== methylmalonate-semialdehyde dehydrogenase (XP_005656456.1) in Sus scrofa ==

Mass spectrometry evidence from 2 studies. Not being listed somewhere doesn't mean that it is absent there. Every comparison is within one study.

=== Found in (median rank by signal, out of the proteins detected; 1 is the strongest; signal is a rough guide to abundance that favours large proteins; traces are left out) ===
• heart — no. 280 of 1300 (2 studies, 240 to 320)
• skeletal muscle (thigh) — no. 510 of 1700 (1 study)
• skeletal muscle (upper arm) — no. 590 of 1600 (1 study)
• skeletal muscle — no. 710 of 1800 (2 studies, 570 to 850)
• biceps femoris muscle — no. 620 of 910 (1 study)